# ribE (Riboflavin synthase, alpha subunit) in Staphylococcus aureus [A0A0H2XJ08]

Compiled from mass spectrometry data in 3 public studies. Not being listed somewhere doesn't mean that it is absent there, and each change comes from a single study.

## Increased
• 500 µM 2,2-dipyridyl (6 h) vs untreated — Staphylococcus aureus USA300 LAC wild-type cells grown in TSB — 4.1-fold (n=3)
• 6 µM L15 (5 h) vs DMSO — Staphylococcus aureus USA300 Lac (JE2) cells — 5.1-fold (n=4)
• 6 h vs 3 h of growth — cells of Staphylococcus aureus USA300 LAC grown in TSB — 4.2-fold (n=4)
• 16 h vs 3 h of growth — cells of Staphylococcus aureus USA300 LAC grown in TSB — 3-fold (n=4)